## PIP5K1A, PIPK domain-containing protein, Gallus gallus

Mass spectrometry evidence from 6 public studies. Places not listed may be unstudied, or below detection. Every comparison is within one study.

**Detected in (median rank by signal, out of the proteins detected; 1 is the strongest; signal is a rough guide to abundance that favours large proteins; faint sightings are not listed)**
  bursa of Fabricius (Gallus gallus with Reticuloendotheliosis virus); rank 1600 of 5600 (1 study)
  chondrogenic micromass culture; rank 2100 of 5900 (1 study)
  brain; rank 3400 of 6300 (1 study)
  DT40 cells; rank 3100 of 5100 (2 studies, 2700 to 3600)
  midbrain; rank 3300 of 5800 (1 study)

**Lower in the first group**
  day 15 vs day 1 of chondrogenic culture [chondrogenic micromass cultures from chicken embryonic limb bud chondroprogenitor cells]: 1.6× (n=3)